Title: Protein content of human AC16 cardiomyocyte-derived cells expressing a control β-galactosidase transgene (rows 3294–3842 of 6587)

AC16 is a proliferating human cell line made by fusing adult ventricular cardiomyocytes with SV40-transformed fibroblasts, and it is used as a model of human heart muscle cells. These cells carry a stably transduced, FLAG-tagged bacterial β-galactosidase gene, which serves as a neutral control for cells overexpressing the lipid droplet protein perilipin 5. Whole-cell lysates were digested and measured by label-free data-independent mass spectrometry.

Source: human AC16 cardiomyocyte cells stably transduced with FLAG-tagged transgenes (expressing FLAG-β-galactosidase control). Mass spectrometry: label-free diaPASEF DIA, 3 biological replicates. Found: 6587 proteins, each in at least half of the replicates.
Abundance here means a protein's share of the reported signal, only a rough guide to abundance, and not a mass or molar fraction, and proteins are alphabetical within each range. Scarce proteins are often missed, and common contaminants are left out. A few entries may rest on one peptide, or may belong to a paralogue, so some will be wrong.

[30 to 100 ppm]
• ACAA2 – 3-ketoacyl-CoA thiolase, mitochondrial
• ACADS – Short-chain specific acyl-CoA dehydrogenase, mitochondrial
• ACSF3 – Malonate--CoA ligase ACSF3, mitochondrial
• ACSS2 – Acetyl-coenzyme A synthetase, cytoplasmic
• ACTR1B – Beta-centractin
• ADAM10 – Disintegrin and metalloproteinase domain-containing protein 10
• ADAM9 – Disintegrin and metalloproteinase domain-containing protein 9
• ADGRE5 – Adhesion G protein-coupled receptor E5
• ADPGK – ADP-dependent glucokinase
• AIDA – Axin interactor, dorsalization-associated protein
• AKT2 – RAC-beta serine/threonine-protein kinase
• ALKBH2 – DNA oxidative demethylase ALKBH2
• ANAPC10 – Anaphase-promoting complex subunit 10
• ANAPC4 – Anaphase-promoting complex subunit 4
• ANKMY2 – Ankyrin repeat and MYND domain-containing protein 2
• ANKRD17 – Ankyrin repeat domain-containing protein 17
• ANKRD52 – Serine/threonine-protein phosphatase 6 regulatory ankyrin repeat subunit C
• ANO6 – Anoctamin-6
• AP1S2 – AP-1 complex subunit sigma-2
• APH1A – Gamma-secretase subunit APH-1A
• APP – Amyloid-beta precursor protein
• ARAF – Serine/threonine-protein kinase A-Raf
• ARFGEF1 – Brefeldin A-inhibited guanine nucleotide-exchange protein 1
• ARHGAP35 – Rho GTPase-activating protein 35
• ARHGEF10 – Rho guanine nucleotide exchange factor 10
• ARIH1 – E3 ubiquitin-protein ligase ARIH1
• ARK2N – Protein ARK2N
• ARL6IP6 – ADP-ribosylation factor-like protein 6-interacting protein 6
• ARMC8 – Armadillo repeat-containing protein 8
• ASAP1 – Arf-GAP with SH3 domain, ANK repeat and PH domain-containing protein 1
• ASAP2 – Arf-GAP with SH3 domain, ANK repeat and PH domain-containing protein 2
• ASCC1 – Activating signal cointegrator 1 complex subunit 1
• ASCC2 – Activating signal cointegrator 1 complex subunit 2
• ASCC3 – Activating signal cointegrator 1 complex subunit 3
• ASDURF – ASNSD1 upstream open reading frame protein
• ASF1B – Histone chaperone ASF1B
• ATG5 – Autophagy protein 5
• ATP5MJ – ATP synthase F(0) complex subunit j, mitochondrial
• ATP6AP2 – Renin receptor
• ATP6V0A2 – V-type proton ATPase 116 kDa subunit a 2
• ATP6V1F – V-type proton ATPase subunit F
• AURKB – Aurora kinase B
• B3GLCT – Beta-1,3-glucosyltransferase
• BAD – Bcl2-associated agonist of cell death
• BAG5 – BAG family molecular chaperone regulator 5
• BBX – HMG box transcription factor BBX
• BCAP29 – B-cell receptor-associated protein 29
• BDH2 – Dehydrogenase/reductase SDR family member 6
• BLOC1S1 – Biogenesis of lysosome-related organelles complex 1 subunit 1
• BPHL – Serine hydrolase BPHL
• BPTF – Nucleosome-remodeling factor subunit BPTF
• BRAT1 – Integrator complex assembly factor BRAT1
• BUB1 – Mitotic checkpoint serine/threonine-protein kinase BUB1
• BUB1B – Mitotic checkpoint serine/threonine-protein kinase BUB1 beta
• BUD23 – 18S rRNA (guanine-N(7))-methyltransferase
• C15orf40 – UPF0235 protein C15orf40
• C17orf75 – Protein Njmu-R1
• C1orf52 – UPF0690 protein C1orf52
• C2orf49 – Ashwin
• C5orf22 – UPF0489 protein C5orf22
• C8orf33 – UPF0488 protein C8orf33
• CA9 – Carbonic anhydrase 9
• CASK – Peripheral plasma membrane protein CASK
• CASP4 – Caspase-4
• CASP6 – Caspase-6
• CASP7 – Caspase-7
• CASP8 – Caspase-8
• CCDC12 – Coiled-coil domain-containing protein 12
• CCDC137 – Coiled-coil domain-containing protein 137
• CCDC25 – Coiled-coil domain-containing protein 25
• CCDC51 – Mitochondrial potassium channel
• CCDC88A – Girdin
• CCDC93 – Coiled-coil domain-containing protein 93
• CCNB2 – G2/mitotic-specific cyclin-B2
• CD58 – Lymphocyte function-associated antigen 3
• CDC16 – Cell division cycle protein 16 homolog
• CDC42BPB – Serine/threonine-protein kinase MRCK beta
• CDC42EP2 – Cdc42 effector protein 2
• CDK12 – Cyclin-dependent kinase 12
• CDK6 – Cyclin-dependent kinase 6
• CDK7 – Cyclin-dependent kinase 7
• CDKN2AIP – CDKN2A-interacting protein
• CDS2 – Phosphatidate cytidylyltransferase 2
• CENPF – Centromere protein F
• CERS6 – Ceramide synthase 6
• CETN3 – Centrin-3
• CFAP298 – Cilia- and flagella-associated protein 298
• CHAMP1 – Chromosome alignment-maintaining phosphoprotein 1
• CHRAC1 – Chromatin accessibility complex protein 1
• CHST14 – Carbohydrate sulfotransferase 14
• CHTF18 – Chromosome transmission fidelity protein 18 homolog
• CIZ1 – Cip1-interacting zinc finger protein
• CKAP2 – Cytoskeleton-associated protein 2
• CLASP2 – CLIP-associating protein 2
• CLCC1 – Chloride channel CLIC-like protein 1
• CLPTM1L – Lipid scramblase CLPTM1L
• CMTM6 – CKLF-like MARVEL transmembrane domain-containing protein 6
• CNOT10 – CCR4-NOT transcription complex subunit 10
• CNPY3 – Protein canopy homolog 3
• COG2 – Conserved oligomeric Golgi complex subunit 2
• COG4 – Conserved oligomeric Golgi complex subunit 4
• COIL – Coilin
• COMMD9 – COMM domain-containing protein 9
• CPS1 – Carbamoyl-phosphate synthase [ammonia], mitochondrial
• CPSF2 – Cleavage and polyadenylation specificity factor subunit 2
• CSNK1E – Casein kinase I isoform epsilon
• CTCF – Transcriptional repressor CTCF
• CTDP1 – RNA polymerase II subunit A C-terminal domain phosphatase
• CUEDC2 – CUE domain-containing protein 2
• CUSTOS – Protein CUSTOS
• CUTC – Copper homeostasis protein cutC homolog
• CWC15 – Spliceosome-associated protein CWC15 homolog
• CWC22 – Pre-mRNA-splicing factor CWC22 homolog
• CYBC1 – Cytochrome b-245 chaperone 1
• DBR1 – Lariat debranching enzyme
• DCAKD – Dephospho-CoA kinase domain-containing protein
• DCTN6 – Dynactin subunit 6
• DDA1 – DET1- and DDB1-associated protein 1
• DDX27 – Probable ATP-dependent RNA helicase DDX27
• DDX49 – Probable ATP-dependent RNA helicase DDX49
• DDX54 – ATP-dependent RNA helicase DDX54
• DECR2 – Peroxisomal 2,4-dienoyl-CoA reductase [(3E)-enoyl-CoA-producing]
• DENND10 – DENN domain-containing protein 10
• DHPS – Deoxyhypusine synthase
• DHRS7 – Dehydrogenase/reductase SDR family member 7
• DHTKD1 – 2-oxoadipate dehydrogenase complex component E1
• DHX29 – ATP-dependent RNA helicase DHX29
• DHX37 – Probable ATP-dependent RNA helicase DHX37
• DHX8 – ATP-dependent RNA helicase DHX8
• DIDO1 – Death-inducer obliterator 1
• DNAJC17 – DnaJ homolog subfamily C member 17
• DNMBP – Dynamin-binding protein
• DOCK1 – Dedicator of cytokinesis protein 1
• DPCD – Protein DPCD
• DPH2 – 2-(3-amino-3-carboxypropyl)histidine synthase subunit 2
• DPH5 – Diphthine methyl ester synthase
• DSCC1 – Sister chromatid cohesion protein DCC1
• DST – Dystonin
• DTL – Denticleless protein homolog
• DUS2 – tRNA-dihydrouridine(20) synthase [NAD(P)+]-like
• DUSP12 – Dual specificity protein phosphatase 12
• ECD – Protein ecdysoneless homolog
• EED – Polycomb protein EED
• EEFSEC – Selenocysteine-specific elongation factor
• EIF1AD – Probable RNA-binding protein EIF1AD
• EIF2AK4 – eIF-2-alpha kinase GCN2
• ELMO2 – Engulfment and cell motility protein 2
• ELMOD2 – ELMO domain-containing protein 2
• ELOA – Elongin-A
• ENDOG – Endonuclease G, mitochondrial
• EPN2 – Epsin-2
• ERAL1 – GTPase Era, mitochondrial
• ERCC4 – DNA repair endonuclease XPF
• ESF1 – ESF1 homolog
• EXOC5 – Exocyst complex component 5
• EXOC8 – Exocyst complex component 8
• EXOSC1 – Exosome complex component CSL4
• EXTL2 – Exostosin-like 2
• FAHD1 – Oxaloacetate tautomerase FAHD1, mitochondrial
• FAM120C – Constitutive coactivator of PPAR-gamma-like protein 2
• FAM32A – Protein FAM32A
• FARS2 – Phenylalanine--tRNA ligase, mitochondrial
• FDX1 – Adrenodoxin, mitochondrial
• FHIP2A – FHF complex subunit HOOK interacting protein 2A
• FOXK2 – Forkhead box protein K2
• FPGS – Folylpolyglutamate synthase, mitochondrial
• FTSJ1 – tRNA (cytidine(32)/guanosine(34)-2'-O)-methyltransferase
• FTSJ3 – pre-rRNA 2'-O-ribose RNA methyltransferase FTSJ3
• GALNS – N-acetylgalactosamine-6-sulfatase
• GALNT7 – N-acetylgalactosaminyltransferase 7
• GCAT – 2-amino-3-ketobutyrate coenzyme A ligase, mitochondrial
• GEMIN6 – Gem-associated protein 6
• GGA1 – ADP-ribosylation factor-binding protein GGA1
• GGA2 – ADP-ribosylation factor-binding protein GGA2
• GK – Glycerol kinase
• GLRX – Glutaredoxin-1
• GMDS – GDP-mannose 4,6 dehydratase
• GNPDA2 – Glucosamine-6-phosphate deaminase 2
• GOLGA4 – Golgin subfamily A member 4
• GOLGA5 – Golgin subfamily A member 5
• GOLGA7 – Golgin subfamily A member 7
• GOLM1 – Golgi membrane protein 1
• GOLM2 – Protein GOLM2
• GPALPP1 – GPALPP motifs-containing protein 1
• GPN3 – GPN-loop GTPase 3
• GRIPAP1 – GRIP1-associated protein 1
• GTF2E1 – General transcription factor IIE subunit 1
• GTF3C2 – General transcription factor 3C polypeptide 2
• GTSE1 – G2 and S phase-expressed protein 1
• H2AC1 – Histone H2A type 1-A
• H2BC21 – Histone H2B type 2-E
• HACD2 – Very-long-chain (3R)-3-hydroxyacyl-CoA dehydratase 2
• HAUS1 – HAUS augmin-like complex subunit 1
• HAUS5 – HAUS augmin-like complex subunit 5
• HDAC6 – Protein deacetylase HDAC6
• HDHD2 – Haloacid dehalogenase-like hydrolase domain-containing protein 2
• HEATR6 – HEAT repeat-containing protein 6
• HIKESHI – Protein Hikeshi
• HLTF – Helicase-like transcription factor
• HMBS – Porphobilinogen deaminase
• HMCES – Abasic site processing protein HMCES
• HMGN1 – Non-histone chromosomal protein HMG-14
• HMMR – Hyaluronan mediated motility receptor
• HOMER3 – Homer protein homolog 3
• HS1BP3 – HCLS1-binding protein 3
• HSD17B11 – Estradiol 17-beta-dehydrogenase 11
• HSD17B7 – 3-keto-steroid reductase/17-beta-hydroxysteroid dehydrogenase 7
• HSF1 – Heat shock factor protein 1
• HSPA4L – Heat shock 70 kDa protein 4L
• HTT – Huntingtin
• HYCC1 – Hyccin
• ICMT – Protein-S-isoprenylcysteine O-methyltransferase
• IFIT5 – Interferon-induced protein with tetratricopeptide repeats 5
• IFRD2 – Interferon-related developmental regulator 2
• IMP3 – U3 small nucleolar ribonucleoprotein protein IMP3
• INTS11 – Integrator complex subunit 11
• INTS14 – Integrator complex subunit 14
• INTS3 – Integrator complex subunit 3
• INTS6 – Integrator complex subunit 6
• INTS9 – Integrator complex subunit 9
• IRF2BP1 – Interferon regulatory factor 2-binding protein 1
• IRF2BP2 – Interferon regulatory factor 2-binding protein 2
• ITCH – E3 ubiquitin-protein ligase Itchy homolog
• IVNS1ABP – Influenza virus NS1A-binding protein
• JUND – Transcription factor JunD
• KAT5 – Histone acetyltransferase KAT5
• KCTD5 – BTB/POZ domain-containing protein KCTD5
• KEAP1 – Kelch-like ECH-associated protein 1
• KIAA1143 – Uncharacterized protein KIAA1143
• KIF18B – Kinesin-like protein KIF18B
• KIF3A – Kinesin-like protein KIF3A
• KLHL9 – Kelch-like protein 9
• KRR1 – KRR1 small subunit processome component homolog
• KTI12 – Protein KTI12 homolog
• KYAT1 – Kynurenine--oxoglutarate transaminase 1
• L2HGDH – L-2-hydroxyglutarate dehydrogenase, mitochondrial
• L3HYPDH – Trans-3-hydroxy-L-proline dehydratase
• LAMTOR5 – Ragulator complex protein LAMTOR5
• LIG3 – DNA ligase 3
• LMCD1 – LIM and cysteine-rich domains protein 1
• LMF2 – Lipase maturation factor 2
• LRRC8A – Volume-regulated anion channel subunit LRRC8A
• LRRC8C – Volume-regulated anion channel subunit LRRC8C
• LRSAM1 – E3 ubiquitin-protein ligase LRSAM1
• MAEA – E3 ubiquitin-protein transferase MAEA
• MAPK9 – Mitogen-activated protein kinase 9
• MAPRE2 – Microtubule-associated protein RP/EB family member 2
• MARK3 – MAP/microtubule affinity-regulating kinase 3
• MCAM – Cell surface glycoprotein MUC18
• MDP1 – Magnesium-dependent phosphatase 1
• MECP2 – Methyl-CpG-binding protein 2
• MED10 – Mediator of RNA polymerase II transcription subunit 10
• MED12 – Mediator of RNA polymerase II transcription subunit 12
• MED14 – Mediator of RNA polymerase II transcription subunit 14
• MED23 – Mediator of RNA polymerase II transcription subunit 23
• MED27 – Mediator of RNA polymerase II transcription subunit 27
• MED31 – Mediator of RNA polymerase II transcription subunit 31
• MED8 – Mediator of RNA polymerase II transcription subunit 8
• MET – Hepatocyte growth factor receptor
• METTL26 – Methyltransferase-like 26
• METTL2B – tRNA N(3)-cytidine methyltransferase METTL2B
• METTL3 – N(6)-adenosine-methyltransferase catalytic subunit METTL3
• MFAP1 – Microfibrillar-associated protein 1
• MGST2 – Microsomal glutathione S-transferase 2
• MIEN1 – Migration and invasion enhancer 1
• MINDY3 – Ubiquitin carboxyl-terminal hydrolase MINDY-3
• MIPEP – Mitochondrial intermediate peptidase
• MIX23 – Protein MIX23
• MKRN2 – E3 ubiquitin-protein ligase makorin-2
• MMTAG2 – Multiple myeloma tumor-associated protein 2
• MPP1 – 55 kDa erythrocyte membrane protein
• MPZL1 – Myelin protein zero-like protein 1
• MRM1 – rRNA methyltransferase 1, mitochondrial
• MRPL28 – Large ribosomal subunit protein bL28m
• MRPL30 – Large ribosomal subunit protein uL30m
• MRPL35 – Large ribosomal subunit protein bL35m
• MRPS14 – Small ribosomal subunit protein uS14m
• MRTFA – Myocardin-related transcription factor A
• MTHFS – 5-formyltetrahydrofolate cyclo-ligase
• MTMR2 – Phosphatidylinositol-3,5-bisphosphate 3-phosphatase MTMR2
• MTMR6 – Phosphatidylinositol-3,5-bisphosphate 3-phosphatase MTMR6
• MTX3 – Metaxin-3
• MXRA7 – Matrix-remodeling-associated protein 7
• MYL6B – Myosin light chain 6B
• NAA20 – N-alpha-acetyltransferase 20
• NAA35 – N-alpha-acetyltransferase 35, NatC auxiliary subunit
• NADK2 – NAD kinase 2, mitochondrial
• NAGA – Alpha-N-acetylgalactosaminidase
• NARS2 – Asparaginyl-tRNA synthetase
• NAT10 – RNA cytidine acetyltransferase
• NBAS – NBAS subunit of NRZ tethering complex
• NCAPH2 – Condensin-2 complex subunit H2
• NCDN – Neurochondrin
• NCKIPSD – NCK-interacting protein with SH3 domain
• NDUFA6 – NADH dehydrogenase [ubiquinone] 1 alpha subcomplex subunit 6
• NDUFA7 – NADH dehydrogenase [ubiquinone] 1 alpha subcomplex subunit 7
• NDUFAF7 – Protein arginine methyltransferase NDUFAF7, mitochondrial
• NDUFV3 – NADH dehydrogenase [ubiquinone] flavoprotein 3, mitochondrial
• NECTIN2 – Nectin-2
• NEMP1 – Nuclear envelope integral membrane protein 1
• NF2 – Merlin
• NFAT5 – Nuclear factor of activated T-cells 5
• NFKB1 – Nuclear factor NF-kappa-B p105 subunit
• NFKBIB – NF-kappa-B inhibitor beta
• NHERF2 – Na(+)/H(+) exchange regulatory cofactor NHE-RF2
• NIFK – MKI67 FHA domain-interacting nucleolar phosphoprotein
• NIPBL – Nipped-B-like protein
• NMD3 – 60S ribosomal export protein NMD3
• NME7 – Nucleoside diphosphate kinase homolog 7
• NMI – N-myc-interactor
• NMNAT1 – Nicotinamide/nicotinic acid mononucleotide adenylyltransferase 1
• NOL9 – Polynucleotide 5'-hydroxyl-kinase NOL9
• NOM1 – Nucleolar MIF4G domain-containing protein 1
• NOP56 – Nucleolar protein 56
• NOP9 – Nucleolar protein 9
• NR2C2AP – Nuclear receptor 2C2-associated protein
• NSL1 – Kinetochore-associated protein NSL1 homolog
• NUDT16 – U8 snoRNA-decapping enzyme
• NUDT16L1 – Tudor-interacting repair regulator protein
• NUDT19 – Acyl-coenzyme A diphosphatase NUDT19
• NUMA1 – Nuclear mitotic apparatus protein 1
• NXF1 – Nuclear RNA export factor 1
• OAS3 – 2'-5'-oligoadenylate synthase 3
• OCLN – Occludin
• OPTN – Optineurin
• OS9 – Protein OS-9
• OSTM1 – Osteopetrosis-associated transmembrane protein 1
• OTUD6B – Deubiquitinase OTUD6B
• OXA1L – Mitochondrial inner membrane protein OXA1L
• P3H4 – Endoplasmic reticulum protein SC65
• PAM16 – Mitochondrial import inner membrane translocase subunit TIM16
• PARD3 – Partitioning defective 3 homolog
• PARG – Poly(ADP-ribose) glycohydrolase
• PARN – Poly(A)-specific ribonuclease PARN
• PBRM1 – Protein polybromo-1
• PCCB – Propionyl-CoA carboxylase beta chain, mitochondrial
• PCM1 – Pericentriolar material 1 protein
• PCYT2 – Ethanolamine-phosphate cytidylyltransferase
• PDCL – Phosducin-like protein
• PDK1 – [Pyruvate dehydrogenase (acetyl-transferring)] kinase isozyme 1, mitochondrial
• PDZD11 – PDZ domain-containing protein 11
• PEDS1 – Plasmanylethanolamine desaturase 1
• PGGT1B – Geranylgeranyl transferase type-1 subunit beta
• PHACTR4 – Phosphatase and actin regulator 4
• PHC2 – Polyhomeotic-like protein 2
• PI4KA – Phosphatidylinositol 4-kinase alpha
• PIK3C2A – Phosphatidylinositol 4-phosphate 3-kinase C2 domain-containing subunit alpha
• PIP4K2A – Phosphatidylinositol 5-phosphate 4-kinase type-2 alpha
• PIP4P1 – Type 1 phosphatidylinositol 4,5-bisphosphate 4-phosphatase
• PIR – Pirin
• PLEKHA2 – Pleckstrin homology domain-containing family A member 2
• PLEKHA5 – Pleckstrin homology domain-containing family A member 5
• PLIN2 – Perilipin-2
• PLRG1 – Pleiotropic regulator 1
• PML – Protein PML
• POGZ – Pogo transposable element with ZNF domain
• POLD3 – DNA polymerase delta subunit 3
• POLR1E – DNA-directed RNA polymerase I subunit RPA49
• POLR2G – DNA-directed RNA polymerase II subunit RPB7
• POLR3C – DNA-directed RNA polymerase III subunit RPC3
• POLR3G – DNA-directed RNA polymerase III subunit RPC7
• PPFIA1 – Liprin-alpha-1
• PPIL2 – RING-type E3 ubiquitin-protein ligase PPIL2
• PPP1R10 – Serine/threonine-protein phosphatase 1 regulatory subunit 10
• PPP1R14B – Protein phosphatase 1 regulatory subunit 14B
• PPP2R5E – Serine/threonine-protein phosphatase 2A 56 kDa regulatory subunit epsilon isoform
• PPP4R2 – Serine/threonine-protein phosphatase 4 regulatory subunit 2
• PPP4R3A – Serine/threonine-protein phosphatase 4 regulatory subunit 3A
• PPP6R1 – Serine/threonine-protein phosphatase 6 regulatory subunit 1
• PRNP – Major prion protein
• PRP4K – Serine/threonine-protein kinase PRP4 homolog
• PRTFDC1 – Phosphoribosyltransferase domain-containing protein 1
• PSMC3IP – Homologous-pairing protein 2 homolog
• PSPH – Phosphoserine phosphatase
• PTPMT1 – Phosphatidylglycerophosphatase and protein-tyrosine phosphatase 1
• PTPN23 – Tyrosine-protein phosphatase non-receptor type 23
• PUDP – Pseudouridine-5'-phosphatase
• QDPR – Dihydropteridine reductase
• RAB22A – Ras-related protein Rab-22A
• RAB24 – Ras-related protein Rab-24
• RABEP2 – Rab GTPase-binding effector protein 2
• RABEPK – Rab9 effector protein with kelch motifs
• RABIF – Guanine nucleotide exchange factor MSS4
• RAD18 – E3 ubiquitin-protein ligase RAD18
• RAMAC – RNA guanine-N7 methyltransferase activating subunit
• RANBP10 – Ran-binding protein 10
• RANBP6 – Ran-binding protein 6
• RAP1A – Ras-related protein Rap-1A
• RB1 – Retinoblastoma-associated protein
• RBM38 – RNA-binding protein 38
• RBM5 – RNA-binding protein 5
• RBM7 – RNA-binding protein 7
• RBMS2 – RNA-binding motif, single-stranded-interacting protein 2
• RBMX2 – RNA-binding motif protein, X-linked 2
• RCC1L – RCC1-like G exchanging factor-like protein
• REEP3 – Receptor expression-enhancing protein 3
• RELCH – RAB11-binding protein RELCH
• RETSAT – All-trans-retinol 13,14-reductase
• RHBDD2 – Rhomboid domain-containing protein 2
• RIDA – 2-iminobutanoate/2-iminopropanoate deaminase
• RIN1 – Ras and Rab interactor 1
• RIOK2 – Serine/threonine-protein kinase RIO2
• RMND5A – E3 ubiquitin-protein transferase RMND5A
• RNF113A – E3 ubiquitin-protein ligase RNF113A
• RNF114 – E3 ubiquitin-protein ligase RNF114
• RNF181 – E3 ubiquitin-protein ligase RNF181
• RNF25 – E3 ubiquitin-protein ligase RNF25
• RNGTT – mRNA-capping enzyme
• ROCK1 – Rho-associated protein kinase 1
• RPP25L – Ribonuclease P protein subunit p25-like protein
• RPS6KB1 – Ribosomal protein S6 kinase beta-1
• RRP15 – RRP15-like protein
• RSBN1L – Lysine-specific demethylase RSBN1L
• RTCA – RNA 3'-terminal phosphate cyclase
• SAFB2 – Scaffold attachment factor B2
• SAP130 – Histone deacetylase complex subunit SAP130
• SAP18 – Histone deacetylase complex subunit SAP18
• SCAF8 – SR-related and CTD-associated factor 8
• SCLY – Selenocysteine lyase
• SCO2 – Protein SCO2 homolog, mitochondrial
• SDF2 – Stromal cell-derived factor 2
• SEC24B – Protein transport protein Sec24B
• SEL1L – Protein sel-1 homolog 1
• SELENBP1 – Methanethiol oxidase
• SEPTIN6 – Septin-6
• SETD1A – Histone-lysine N-methyltransferase SETD1A
• SH3BP1 – SH3 domain-binding protein 1
• SHKBP1 – SH3KBP1-binding protein 1
• SIGMAR1 – Sigma non-opioid intracellular receptor 1
• SIRT5 – NAD-dependent protein deacylase sirtuin-5, mitochondrial
• SLC12A2 – Solute carrier family 12 member 2
• SLC25A12 – Electrogenic aspartate/glutamate antiporter SLC25A12, mitochondrial
• SLC25A19 – Mitochondrial thiamine pyrophosphate carrier
• SLC31A1 – High affinity copper uptake protein 1
• SLC33A1 – Acetyl-coenzyme A transporter 1
• SLC35A4 – SLC35A4 upstream open reading frame protein
• SLC35E1 – Solute carrier family 35 member E1
• SLC39A10 – Zinc transporter ZIP10
• SLC44A1 – Choline transporter-like protein 1
• SLC4A7 – Sodium bicarbonate cotransporter 3
• SMARCD1 – SWI/SNF-related matrix-associated actin-dependent regulator of chromatin subfamily D member 1
• SMG8 – Nonsense-mediated mRNA decay factor SMG8
• SMG9 – Nonsense-mediated mRNA decay factor SMG9
• SMIM12 – Small integral membrane protein 12
• SNUPN – Snurportin-1
• SNX8 – Sorting nexin-8
• SON – Protein SON
• SQLE – Squalene monooxygenase
• SRPK2 – SRSF protein kinase 2
• SRR – Serine racemase
• STARD3NL – STARD3 N-terminal-like protein
• STARD7 – StAR-related lipid transfer protein 7, mitochondrial
• STAT5B – Signal transducer and activator of transcription 5B
• STAT6 – Signal transducer and activator of transcription 6
• STK10 – Serine/threonine-protein kinase 10
• STRIP1 – Striatin-interacting protein 1
• STRN3 – Striatin-3
• STX16 – Syntaxin-16
• STX6 – Syntaxin-6
• STX8 – Syntaxin-8
• SUDS3 – Sin3 histone deacetylase corepressor complex component SDS3
• SUPT6H – Transcription elongation factor SPT6
• SV2A – Synaptic vesicle glycoprotein 2A
• SYPL1 – Synaptophysin-like protein 1
• TAF15 – TATA-binding protein-associated factor 2N
• TAF7 – Transcription initiation factor TFIID subunit 7
• TAF9 – Transcription initiation factor TFIID subunit 9
• TBC1D10A – TBC1 domain family member 10A
• TBC1D9B – TBC1 domain family member 9B
• TFB1M – Dimethyladenosine transferase 1, mitochondrial
• TFCP2 – Alpha-globin transcription factor CP2
• TFIP11 – Tuftelin-interacting protein 11
• TGFBI – Transforming growth factor-beta-induced protein ig-h3
• THOC5 – THO complex subunit 5
• THOC7 – THO complex subunit 7
• TIMELESS – Protein timeless homolog
• TIMM17A – Mitochondrial import inner membrane translocase subunit Tim17-A
• TIMM17B – Mitochondrial import inner membrane translocase subunit Tim17-B
• TIMM29 – Mitochondrial import inner membrane translocase subunit Tim29
• TIMM9 – Mitochondrial import inner membrane translocase subunit Tim9
• TIMMDC1 – Complex I assembly factor TIMMDC1, mitochondrial
• TMBIM1 – Protein lifeguard 3
• TMBIM6 – Bax inhibitor 1
• TMED3 – Transmembrane emp24 domain-containing protein 3
• TMEM101 – Transmembrane protein 101
• TMEM115 – Transmembrane protein 115
• TMEM237 – Transmembrane protein 237
• TMEM68 – DGAT1/2-independent enzyme synthesizing storage lipids
• TMEM87A – Transmembrane protein 87A
• TMF1 – TATA element modulatory factor
• TMX4 – Thioredoxin-related transmembrane protein 4
• TNPO2 – Transportin-2
• TOLLIP – Toll-interacting protein
• TOP1MT – DNA topoisomerase I, mitochondrial
• TPRKB – EKC/KEOPS complex subunit TPRKB
• TPX2 – Targeting protein for Xklp2
• TRADD – Tumor necrosis factor receptor type 1-associated DEATH domain protein
• TRAFD1 – TRAF-type zinc finger domain-containing protein 1
• TRAPPC1 – Trafficking protein particle complex subunit 1
• TRIM11 – E3 ubiquitin-protein ligase TRIM11
• TRIT1 – tRNA dimethylallyltransferase
• TRNT1 – CCA tRNA nucleotidyltransferase 1, mitochondrial
• TRRAP – Transformation/transcription domain-associated protein
• TTPAL – Alpha-tocopherol transfer protein-like
• TUBGCP4 – Gamma-tubulin complex component 4
• UAP1L1 – UDP-N-acetylhexosamine pyrophosphorylase-like protein 1
• UBR5 – E3 ubiquitin-protein ligase UBR5
• UPF2 – Regulator of nonsense transcripts 2
• URB2 – Unhealthy ribosome biogenesis protein 2 homolog
• URM1 – Ubiquitin-related modifier 1
• USP13 – Ubiquitin carboxyl-terminal hydrolase 13
• USP24 – Ubiquitin carboxyl-terminal hydrolase 24
• USP47 – Ubiquitin carboxyl-terminal hydrolase 47
• USP48 – Ubiquitin carboxyl-terminal hydrolase 48
• UTP14A – U3 small nucleolar RNA-associated protein 14 homolog A
• UTP18 – U3 small nucleolar RNA-associated protein 18 homolog
• VAMP2 – Vesicle-associated membrane protein 2
• VARS2 – Valine--tRNA ligase, mitochondrial
• VCPIP1 – Deubiquitinating protein VCPIP1
• VPS26B – Vacuolar protein sorting-associated protein 26B
• VPS37A – Vacuolar protein sorting-associated protein 37A
• VPS52 – Vacuolar protein sorting-associated protein 52 homolog
• VPS53 – Vacuolar protein sorting-associated protein 53 homolog
• VTI1A – Vesicle transport through interaction with t-SNAREs homolog 1A
• VTI1B – Vesicle transport through interaction with t-SNAREs homolog 1B
• WAC – WW domain-containing adapter protein with coiled-coil
• WAPL – Wings apart-like protein homolog
• WBP4 – WW domain-binding protein 4
• WDR12 – Ribosome biogenesis protein WDR12
• WDR33 – pre-mRNA 3' end processing protein WDR33
• WDR4 – tRNA (guanine-N(7)-)-methyltransferase non-catalytic subunit WDR4
• WDR43 – WD repeat-containing protein 43
• WDR6 – tRNA (34-2'-O)-methyltransferase regulator WDR6
• WIPI2 – WD repeat domain phosphoinositide-interacting protein 2
• XIAP – E3 ubiquitin-protein ligase XIAP
• XPNPEP3 – Xaa-Pro aminopeptidase 3
• XPO4 – Exportin-4
• XPO6 – Exportin-6
• YEATS4 – YEATS domain-containing protein 4
• YJU2 – Splicing factor YJU2
• ZC3H11A – Zinc finger CCCH domain-containing protein 11A
• ZC3H4 – Zinc finger CCCH domain-containing protein 4
• ZC3H7A – Zinc finger CCCH domain-containing protein 7A
• ZC3HC1 – Zinc finger C3HC-type protein 1
• ZCCHC17 – Zinc finger CCHC domain-containing protein 17
• ZNF593 – Zinc finger protein 593
• ZNF622 – Cytoplasmic 60S subunit biogenesis factor ZNF622
• ZNF638 – Zinc finger protein 638
• ZNF787 – Zinc finger protein 787